== Protein spire homolog 1 (SPIRE1), Homo sapiens ==

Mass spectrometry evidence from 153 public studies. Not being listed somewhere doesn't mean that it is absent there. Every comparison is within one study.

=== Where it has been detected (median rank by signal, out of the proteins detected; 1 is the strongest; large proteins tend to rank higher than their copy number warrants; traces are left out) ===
skin tumor | #540 of 6500 (1 study)
VL-17A cells | #1400 of 6100 (1 study)
LGG275 astrocytoma cells | #1400 of 5300 (1 study)
prefrontal cortex | #2500 of 8500 (1 study)
hippocampal graft (Homo sapiens with Mus musculus) | #2400 of 7600 (1 study)
cortical organoids | #2500 of 6100 (1 study)
UPMM2 cells | #1800 of 3000 (1 study)
entorhinal cortex | #2400 of 4800 (1 study)
perirhinal cortex | #2500 of 4900 (1 study)
occipital cortex | #2300 of 3800 (1 study)
UPMM3 cells | #2100 of 3200 (1 study)
brain | #2700 of 5100 (3 studies, 2600 to 3300)
Purkinje cells | #2200 of 3400 (1 study)
HMy2.C1R cells | #3300 of 7700 (1 study)
skin-derived mast cells | #2400 of 4100 (1 study)
A-498 cells | #3300 of 7400 (1 study)
glioblastoma | #3500 of 8300 (2 studies, 3400 to 3600)
substantia nigra | #2800 of 5200 (1 study)
iPSC-derived neurons | #3300 of 6900 (3 studies, 2200 to 4400)
cerebral cortex | #2900 of 5500 (1 study)
dentate gyrus | #2800 of 4900 (1 study)
medulloblastoma | #3600 of 8200 (1 study)
medulloblastoma tumor | #3700 of 8300 (1 study)
hippocampus | #2800 of 4700 (2 studies, 2800 to 2900)
Panc-1 cells | #3700 of 7800 (3 studies, 3100 to 4600)
U2OS cells | #3800 of 8100 (2 studies, 2900 to 4700)
MIA PaCa-2 cells | #3400 of 6400 (2 studies, 2600 to 4300)
temporal cortex | #3000 of 4800 (2 studies, 2500 to 3400)
SW620 cells | #3500 of 6500 (1 study)
CA1 region of hippocampus | #3100 of 5300 (1 study)
Hs 578T cells | #3200 of 5500 (1 study)
white matter | #3600 of 6900 (1 study)
MCF-7 cells | #3400 of 5900 (3 studies, 1200 to 4100)
MEL202 R625G-DEG cells | #4000 of 7900 (1 study)
MRC-5 cells (Homo sapiens with Simian adenovirus Y25 with Severe acute respiratory syndrome coronavirus 2) | #3500 of 5900 (1 study)
1321N1 cells | #4700 of 11000 (1 study)
differentiated neural progenitor cells | #3500 of 5900 (1 study)
HEK293A cells | #3000 of 4400 (1 study)
MRC-5 cells | #3500 of 5900 (1 study)
hTERT RPE-1 cells | #4100 of 7800 (2 studies, 3500 to 4700)
PC-3 cells | #4000 of 7500 (5 studies, 3100 to 4300)
KCNR cells | #4400 of 8700 (1 study)
HepG2 cells | #4200 of 8200 (2 studies, 2900 to 5600)
BE(2)-C cells | #4000 of 7400 (1 study)
aortic smooth muscle cells | #3400 of 5300 (1 study)
CD4+ T cells | #4200 of 7700 (1 study)
iPSC-derived macrophages | #4600 of 9100 (1 study)
adrenal gland | #3800 of 6300 (1 study)
Huh7 cells | #4700 of 9500 (2 studies, 2800 to 6700)
cultured breast cell line | #4000 of 6900 (1 study)
BT-549 cells | #4200 of 7500 (1 study)
MAST109 cells | #4600 of 8700 (1 study)
SK-MEL-2 cells | #4000 of 6600 (1 study)
iPSC-derived dopaminergic neurons | #4700 of 8800 (1 study)
iPSC-derived neural cells | #4600 of 8300 (1 study)
Mast97 cells | #4700 of 8700 (1 study)
SK-MEL-28 cells | #5300 of 11000 (1 study)
kidney tubular epithelial cells | #4900 of 9200 (1 study)
cultured adipocytes | #4000 of 6000 (1 study)
iPSC-derived retinal pigment epithelium | #4500 of 7600 (1 study)
induced neurons | #4800 of 8700 (2 studies, 4700 to 5000)
KBM-7 cells | #4500 of 7500 (1 study)
MDA-MB-231 cells | #4900 of 8500 (6 studies, 3100 to 5600)
HT-1080 cells | #5000 of 8900 (1 study)
HAP1 cells | #4600 of 7600 (3 studies, 4500 to 5200)
K562 cells | #4700 of 7900 (2 studies, 4700 to 4800)
cerebral organoids | #4400 of 6900 (2 studies, 3600 to 5300)
fibroblasts | #4600 of 7300 (1 study)
fibroblasts (Homo sapiens with Murine respirovirus) | #4600 of 7300 (1 study)
U-87 MG cells | #4800 of 7900 (2 studies, 4600 to 5000)
LNCaP cells | #4300 of 6300 (1 study)
endothelial colony forming cells | #5000 of 8300 (1 study)
HEK293 cells | #5000 of 8100 (5 studies, 3200 to 5900)
pancreatic neuroendocrine neoplasm | #4600 of 7000 (1 study)
urothelial cells | #4800 of 7500 (1 study)
OVCAR-8 cells | #4500 of 6600 (1 study)
urothelial cells (Homo sapiens with BK polyomavirus) | #4900 of 7500 (1 study)
renal proximal tubular epithelial cells (Homo sapiens with BK polyomavirus) | #4900 of 7500 (1 study)
MFM223 and MDA-MB-231 cells | #4700 of 6900 (1 study)
renal proximal tubular epithelial cells | #4900 of 7500 (1 study)
GAMG cells | #4800 of 7000 (2 studies, 4500 to 5000)
DLD-1 cells | #5400 of 8900 (3 studies, 4100 to 6100)
SUM159PT cells | #4900 of 7200 (1 study)
LM2 cells | #4900 of 7100 (1 study)
induced pluripotent stem cells | #5200 of 8000 (1 study)
prostate cancer cells | #5700 of 9600 (1 study)
NCI-H660 cells | #5700 of 9500 (1 study)
PSN1 cells | #5500 of 8900 (1 study)
D283 Med cells | #5700 of 9600 (1 study)
HUVEC | #5200 of 7900 (2 studies, 4500 to 5900)
Flp-In 293 cells | #5100 of 7700 (1 study)
HFFF-TERT fibroblasts (Homo sapiens with Human betaherpesvirus 5) | #5200 of 7800 (1 study)
head and neck squamous cell carcinoma tumor | #5600 of 9200 (1 study)
Flp-In T-REx 293 cells | #5400 of 8300 (1 study)
22Rv1 cells | #5100 of 7300 (1 study)
SH-SY5Y cells | #5800 of 9000 (4 studies, 3400 to 6200)
MDA-MB-468 cells | #6400 of 11000 (1 study)
ARPE-19 cells | #5700 of 8300 (1 study)
aortic endothelial cells | #5800 of 8600 (1 study)
blood outgrowth endothelial cells | #5800 of 8300 (1 study)
HCT116 cells | #6300 of 9700 (2 studies, 5700 to 7000)
brain endothelial cells | #5900 of 8500 (1 study)
LS180 cells | #7400 of 11000 (1 study)
Merkel cell carcinoma xenograft tumor (Homo sapiens with Mus musculus) | #7400 of 11000 (1 study)

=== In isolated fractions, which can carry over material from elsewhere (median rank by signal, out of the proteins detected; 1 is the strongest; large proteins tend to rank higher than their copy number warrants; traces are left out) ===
Man-13 embryonic stem cells, culture medium | #600 of 2300 (1 study)
brain white matter, myelin | #1000 of 4600 (1 study)
angular gyrus, sarkosyl-insoluble fraction | #2000 of 7500 (1 study)

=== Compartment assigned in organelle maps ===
nucleus (UniProt gives cytoplasm and cytoskeleton) | U2OS cells
cytosol, including cytoskeleton | U251 cells
ribosome | SGBS adipocytes

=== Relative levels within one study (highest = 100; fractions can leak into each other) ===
pleura cancer cell lines 100, thyroid cancer cells 72, kidney cancer cell lines 55, central nervous system cancer cell lines 53, down to liver cancer cell lines 28
MDA-MB-157 cells 100, SUM149PT cells 67, HCC1419 cells 50, HCC38 cells 50, down to T47D cells 26
MDA-MB-231 cells 100, BT-549 cells 80, MDA-MB-468 cells 75, SUM185PE cells 67, down to HCC2157 cells 42
NALM-16 cells 100, MOLT-16 cells 89, HAL-01 cells 69, LC4-1 cells 66, down to MOLT-4 cells 3

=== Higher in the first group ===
ancestral SARS-CoV-2 (7 days) vs UV-inactivated ancestral virus, in human Calu-3 lung adenocarcinoma cells: 1.3-fold (n=3)
ancestral SARS-CoV-2 (7 days) vs not infected, in human Calu-3 lung adenocarcinoma cells: 1.3-fold (n=3)
alpha variant SARS-CoV-2 (7 days) vs not infected, in human Calu-3 lung adenocarcinoma cells: 1.4-fold (n=3)
cortical organoids (IDMA medium) vs undifferentiated iPSCs, in 10-week cortical organoids differentiated from human induced pluripotent stem cells vs human induced pluripotent stem cells (UCLiOO017-A-1 line): quantified only in IDMA organoid (n=3)
cortical organoids (BrainPhys medium) vs undifferentiated iPSCs, in 10-week cortical organoids differentiated from human induced pluripotent stem cells vs human induced pluripotent stem cells (UCLiOO017-A-1 line): quantified only in BrainPhys organoid (n=3)
FBL knockdown vs scrambled control, 48 h, in cultured human cells: 1.4-fold (n=3)
gefitinib-resistant HCC827/GR vs parental HCC827, in human HCC827 lung adenocarcinoma cells: 1.8-fold (n=3)
BRG1 knockout after 8 months vs early time point, in human HCT116 colorectal cancer cells: 1.6-fold (n=2)
venetoclax-azacitidine resistant subline vs parental, in human HL-60 acute myeloid leukemia cells: 2.1-fold (n=4)
Ngn2-induced neurons (18 days) vs hiPSCs, in human hiPSC-derived Ngn2-induced neurons vs human hiPSCs: 5.3-fold (n=2)
day 2 vs day 0 of neuronal differentiation, in H9 human embryonic stem cells differentiating into induced neurons by NGN2 induction: 1.6-fold (n=2)
day 4 vs day 0 of neuronal differentiation, in H9 human embryonic stem cells differentiating into induced neurons by NGN2 induction: 2-fold (n=2)
day 6 vs day 0 of neuronal differentiation, in H9 human embryonic stem cells differentiating into induced neurons by NGN2 induction: 2.4-fold (n=2)
day 8 vs day 0 of neuronal differentiation, in H9 human embryonic stem cells differentiating into induced neurons by NGN2 induction: 2.4-fold (n=2); this study has 2 more such comparisons
day 7 of neuronal induction vs undifferentiated iPSCs, in human iPSC-derived cells carrying doxycycline-inducible NGN2, cultured feeder-free: 3.1-fold (n=3)
day 14 of neuronal induction vs undifferentiated iPSCs, in human iPSC-derived cells carrying doxycycline-inducible NGN2, cultured feeder-free: 4.5-fold (n=3)
day 60 vs day 5 of maturation, cTnC D65A mutant, in human iPSC-derived cardiomyocytes: 4.2-fold (n=3)
iPSC-derived endothelial cells (day 21) vs undifferentiated iPSCs, in human iPSC-derived endothelial cells vs human induced pluripotent stem cells: 4.5-fold (n=3)
passage 0 vs day 17 of differentiation, in human induced pluripotent stem cells differentiated into keratinocytes in culture: 1.9-fold (n=5)
day 4 of differentiation vs day 0 iPSCs, in human Ff-I01 iPSCs differentiated into hepatocyte-like cells in 2D culture: 2.4-fold (n=2)
day 9 of differentiation vs day 0 iPSCs, in human Ff-I01 iPSCs differentiated into hepatocyte-like cells in 2D culture: 3.4-fold (n=3)
day 11 of differentiation vs day 0 iPSCs, in human Ff-I01 iPSCs differentiated into hepatocyte-like cells in 2D culture: 3.4-fold (n=3)
day 17 of differentiation vs day 0 iPSCs, in human Ff-I01 iPSCs differentiated into hepatocyte-like cells in 2D culture: 3.7-fold (n=2)
day 21 of differentiation vs day 0 iPSCs, in human Ff-I01 iPSCs differentiated into hepatocyte-like cells in 2D culture: 3.1-fold (n=3)
compound T (48 h) vs DMSO, in human LNCaP cells: 1.9-fold (n=3)
day 120 vs day 40 in hSYN1::dTomato+ neurons, in hSYN1::dTomato-positive cells FACS-sorted from telencephalic organoids grown from human H9 dual reporter stem cells: 1.7-fold (n=3)
EZH2 inhibitor vs DMSO, in human OCI-Ly18 diffuse large B cell lymphoma cells: 1.6-fold (n=4)
EZH2 inhibitor vs DMSO, in human OCI-Ly8 diffuse large B cell lymphoma cells: 1.6-fold (n=4)
500 nM brequinar (7 days) vs DMSO, in human PaTu-8902 pancreatic cancer cells: 1.8-fold (n=3)
5 uM brequinar (7 days) vs DMSO, in human PaTu-8902 pancreatic cancer cells: 1.9-fold (n=3)
PC3 prostate cancer cells vs benign RWPE-1 cells, both in MEM, in human PC3 prostate cancer cells vs human RWPE-1 benign prostate epithelial cells: 2.7-fold (n=3)
day 3 vs day 0 of neuronal induction, 3D culture, in human ReNcell neural stem cells differentiated into neurons: 1.5-fold (n=2)
10 µM TBBPA vs DMSO (8 days), in in vitro differentiated human SGBS adipocytes: 2-fold (n=4)
day 60 vs day 40, in intact dorsal forebrain-enriched telencephalic organoids grown from human H9 embryonic stem cells: 1.5-fold (n=3)
reconditioning with whole blood vs decellularized, in tissue-engineered human veins: 1.5-fold (n=15)

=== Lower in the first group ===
iPSC 201B7 vs parental dermal fibroblasts, in human induced pluripotent stem cells 201B7 vs human dermal fibroblasts HDF1388 in culture: 5.6-fold (n=3)
day 17 of differentiation vs day 0, in human induced pluripotent stem cells differentiated into keratinocytes in culture: 1.8-fold (n=5)
differentiation day 1 (24 h) vs proliferating myoblasts (day -1), in immortalized human KM155C25 skeletal muscle satellite cells: 1.3-fold (n=3)
co-culture with neural progenitor cells vs spheroids alone, in human MCF-7 breast cancer cells FACS-sorted from 3D spheroids: 1.5-fold (n=4)
RMC-7977 (168 h) vs DMSO, in human PANC-1 pancreatic cancer cells: 2-fold (n=3)
5 uM brequinar (24 h) vs DMSO, in human PaTu-8988T pancreatic cancer cells: 1.6-fold (n=3)
chemotherapy vs DMSO, in human SW620 colorectal adenocarcinoma cells expressing HLA-A*03:01: 1.7-fold (n=3)

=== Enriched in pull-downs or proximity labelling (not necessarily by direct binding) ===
GTPBP8-BirA* vs mitochondrial targeting sequence-BirA* control, in streptavidin pull-downs of biotinylated proteins from mitochondria of human HEK293 Flp-In T-REx cells expressing BirA* fusions: 9-fold (n=3)
GTPBP8 S124A-BirA* vs mitochondrial targeting sequence-BirA* control, in streptavidin pull-downs of biotinylated proteins from mitochondria of human HEK293 Flp-In T-REx cells expressing BirA* fusions: 11-fold (n=3)
anti-AAK1 IP from wild-type vs AAK1 knockout cells, in anti-AAK1 immunoprecipitates from human hTERT RPE1 cells: 5.2-fold (n=4)
APEX2-ULK1-K46I vs APEX2 alone, both tethered to mitochondria, in APEX2 proximity-labelling streptavidin pull-downs from human U2OS Flp-In T-REx cells expressing mitochondria-anchored FRB-FIS1: 2.9-fold (n=3)
Rab27a-APEX2 pull-down vs NES-APEX2 pull-down, in streptavidin pull-downs of biotinylated proteins from human umbilical vein endothelial cells (HUVEC): 6.3-fold (n=3)
Rab3b-APEX2 pull-down vs NES-APEX2 pull-down, in streptavidin pull-downs of biotinylated proteins from human umbilical vein endothelial cells (HUVEC): 2.7-fold (n=3)

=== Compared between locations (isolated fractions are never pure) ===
cultured fibroblasts vs cultured keratinocytes, in Homo sapiens: 15-fold lower (n=5)

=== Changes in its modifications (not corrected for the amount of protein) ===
S387 phosphorylation (Q08AE8): 10% serum (10 min) vs untreated, in human HaCaT cells: 3.5-fold higher (n=4)
S387 phosphorylation (Q08AE8): kinase-dead DYRK1A(K188R)-SFB vs wild-type DYRK1A-SFB overexpression, in human RPE-1 retinal pigment epithelial cells: 1.7-fold higher (n=4)
S387 phosphorylation (Q08AE8): 8 days vs 0 min of differentiation, in human pluripotent stem cells differentiating into cerebral organoids: 1.8-fold higher (n=4)
S464 phosphorylation (Q08AE8): CRP-XL (10 µg/ml, 5 min) vs resting, in washed blood platelets from healthy adult volunteers: 1.4-fold lower (n=5)
S464 and/or S465 phosphorylation (Q08AE8): cisplatin for 24 h vs untreated, V5-CT45 cells, in human OVCAR5 ovarian cancer cells: 1.6-fold higher (n=4)
S464 and/or S465 and/or S467 phosphorylation (Q08AE8): 30 min anti-IgM stimulation vs unstimulated, both with DMSO solvent, in human BL-2 Burkitt lymphoma cells: 1.7-fold higher (n=2)
S467 phosphorylation (Q08AE8): cisplatin for 24 h vs untreated, V5 control cells, in human OVCAR5 ovarian cancer cells: 2.4-fold higher (n=4)
S482 phosphorylation (Q08AE8): DYRK1A(WT)-SFB overexpression vs parental, in human RPE-1 retinal pigment epithelial cells: 2.4-fold higher (n=4)
S482 phosphorylation (Q08AE8): kinase-dead DYRK1A(K188R)-SFB vs wild-type DYRK1A-SFB overexpression, in human RPE-1 retinal pigment epithelial cells: 3-fold lower (n=4)
S507 phosphorylation (Q08AE8): DYRK1B-SFB overexpression (doxycycline, 36 h) vs DYRK1B control line, in human RPE1 epithelial cells: 2-fold higher (n=2)
S508 phosphorylation (Q08AE8): 10% serum (10 min) vs untreated, in human MIA PaCa-2 cells: 37-fold higher (n=4)
S523 phosphorylation (Q08AE8): calcium ionophore-derived EVs (30 min) vs PBS, in human HMEC-1 microvascular endothelial cells: 1.7-fold lower (n=3)
S523 phosphorylation (Q08AE8): 2 µM rosiglitazone vs solvent control, in differentiated human SGBS adipocytes at day 12: 6-fold lower (n=4)
S678 phosphorylation (Q08AE8): 10% serum (10 min) vs untreated, in human BT-474 cells: 3.2-fold lower (n=4)
S678 phosphorylation (Q08AE8): 10% serum (10 min) vs untreated, in human DLD-1 cells: 2.6-fold lower (n=4)
S678 phosphorylation (Q08AE8): long-term estrogen-deprived (LTED) cells in their own estrogen-free medium vs parental cells in normal medium, in human MCF7 breast cancer cells: 8.4-fold lower (n=3)
S719 phosphorylation (Q08AE8): 30 min anti-IgM stimulation vs unstimulated, both with DMSO solvent, in human BL-2 Burkitt lymphoma cells: 1.7-fold higher (n=2)
S735 phosphorylation (Q08AE8): 10% serum (10 min) vs untreated, in human BT-474 cells: 2.9-fold lower (n=4)
S735 phosphorylation (Q08AE8): 10% serum (10 min) vs untreated, in human ML-1 cells: 1.9-fold lower (n=4)
T509 phosphorylation (Q08AE8): vvDD-IL2 vaccinia virus infection vs mock, in human PANC-1 pancreatic carcinoma cells: 1.7-fold lower (n=4)
T509 phosphorylation (Q08AE8): 4 days vs 0 min of differentiation, in human pluripotent stem cells differentiating into cerebral organoids: 1.4-fold higher (n=4)
T509 phosphorylation (Q08AE8): 8 days vs 0 min of differentiation, in human pluripotent stem cells differentiating into cerebral organoids: 1.9-fold higher (n=4)
Y737 phosphorylation (Q08AE8): 10% serum (10 min) vs untreated, in human cardiac myocytes (HCM) in culture: 1.8-fold lower (n=4)